**Rattus norvegicus Ndufb4 (NADH dehydrogenase [ubiquinone] 1 beta subcomplex subunit 4)**

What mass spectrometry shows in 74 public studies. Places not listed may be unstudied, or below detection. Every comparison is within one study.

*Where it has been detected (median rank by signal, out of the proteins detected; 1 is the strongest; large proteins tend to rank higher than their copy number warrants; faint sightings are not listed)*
- left ventricle: rank 210 of 5400 (1 study)
- right ventricle: rank 280 of 5300 (1 study)
- heart: rank 230 of 3200 (10 studies, middle half 200 to 380)
- heart left ventricle: rank 240 of 3000 (6 studies, 120 to 590)
- right atrium: rank 460 of 5700 (1 study)
- cerebral cortex: rank 390 of 3900 (1 study)
- left atrium: rank 540 of 5600 (1 study)
- cerebellum molecular layer: rank 550 of 5100 (1 study)
- cerebellar white matter: rank 540 of 4900 (1 study)
- INS-1E cells: rank 780 of 10000 (1 study)
- tibialis anterior muscle: rank 210 of 640 (1 study)
- kidney: rank 720 of 6200 (4 studies, 360 to 880)
- atrial cardiomyocytes: rank 620 of 4400 (1 study)
- spinal dorsal horn: rank 430 of 1700 (1 study)
- plantaris muscle: rank 400 of 1100 (1 study)
- spermatocytes: rank 800 of 4300 (1 study)
- hippocampus: rank 820 of 4200 (10 studies, middle half 560 to 1400)
- medial amygdala: rank 910 of 4500 (1 study)
- neocortex: rank 790 of 3300 (1 study)
- frontal cortex: rank 1100 of 5800 (2 studies, 570 to 1500)
- spermatids: rank 910 of 4200 (1 study)
- brain: rank 770 of 3000 (4 studies, 550 to 1000)
- Sertoli cells: rank 1000 of 4400 (1 study)
- skeletal muscle: rank 940 of 3400 (1 study)
- primary hepatocytes: rank 760 of 2200 (1 study)
- trigeminal ganglion: rank 1200 of 4800 (1 study)
- liver: rank 1000 of 3500 (7 studies, 510 to 1300)
- cochlea: rank 790 of 2000 (1 study)
- submandibular gland: rank 1200 of 4700 (1 study)
- cardiomyocytes: rank 1000 of 3000 (1 study)
- cultured neuronal cells: rank 1600 of 6300 (1 study)
- bone marrow mesenchymal stromal cells: rank 1900 of 7300 (1 study)
- primitive heart tube: rank 2000 of 7100 (1 study)
- cardiac fibroblasts: rank 1300 of 2800 (1 study)
- cortical neurons: rank 1500 of 3300 (2 studies, 1200 to 1800)
- PC12 cells: rank 1600 of 3600 (1 study)
- colon: rank 1100 of 1800 (1 study)
- INS-1 cells: rank 1800 of 4600 (1 study)
- NR8383 cells: rank 2300 of 6000 (1 study)
- heart primordium: rank 2700 of 7200 (1 study)
- lung: rank 3000 of 7600 (2 studies, 2500 to 3400)
- medial prefrontal cortex: rank 2500 of 4500 (1 study)
- testis: rank 2500 of 4400 (2 studies, 2100 to 3000)
- neurointermediate lobe of pituitary: rank 3300 of 7400 (2 studies, 3000 to 3600)

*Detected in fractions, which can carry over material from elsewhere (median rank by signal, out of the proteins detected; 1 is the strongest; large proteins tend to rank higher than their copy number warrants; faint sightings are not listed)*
- INS-1E cells, nucleus: rank 410 of 9300 (1 study)
- right ventricle, mitochondria: rank 310 of 2500 (1 study)
- L6 myoblasts, membranes: rank 520 of 6200 (1 study)
- heart, mitochondria: rank 210 of 790 (1 study)
- striatum, membranes: rank 390 of 2400 (1 study)
- INS-1E cells, membranes: rank 820 of 9300 (1 study)
- hippocampus, synaptosomes: rank 420 of 2100 (1 study)
- hippocampus, synaptoneurosomes: rank 620 of 3800 (1 study)
- frontal cortex, synaptosomes: rank 890 of 6700 (1 study)
- liver, microsomes: rank 830 of 5400 (1 study)

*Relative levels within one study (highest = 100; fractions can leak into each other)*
- left ventricle 100, right ventricle 71, left atrium 24, right atrium 22
- kidney 100, skeletal muscle 67, testis 15, lung 11
- fractions of INS-1E cells: nucleus 100, whole 30, membranes 27, cytoplasm 1

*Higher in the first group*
- 7-day myotubes vs undifferentiated myoblasts [membrane-enriched fraction of rat L6 myoblast cell line differentiated into myotubes]: 1.3x (n=3)

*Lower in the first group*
- myocardial infarction vs sham operation, 15 days after operation [heart tissue of rats]: 1.5x (n=3)
- Tbx18 transduction vs GFP transduction [neonatal rat ventricular myocytes in culture]: 1.4x (n=5)

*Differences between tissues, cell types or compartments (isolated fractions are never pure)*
- brain vs liver [Rattus norvegicus]: 1.8x higher (n=3)
- cardiac fibroblasts vs cardiomyocytes [Rattus norvegicus]: 1.6x lower (n=3)
- defect callus with scaffold vs contralateral bone, diabetic rats, 21 days [femoral bone tissue of rats]: 1.3x higher (n=4)
- cytoplasm vs total lysate [Rattus norvegicus INS-1E cells]: 100x lower (n=3)
- nucleus vs total lysate [Rattus norvegicus INS-1E cells]: 3.2x higher (n=3)
- kidney vs liver [Rattus norvegicus]: 1.8x higher (n=3)
- left atrium vs left ventricle [heart tissue of rats]: 4.1x lower (n=3)
- lung vs kidney [Rattus norvegicus]: 9.9x lower (n=4)
- right atrium vs right ventricle [heart tissue of rats]: 2.8x lower (n=3)
- testis vs kidney [Rattus norvegicus]: 6.4x lower (n=4)
- testis vs liver [Rattus norvegicus]: 1.5x lower (n=3)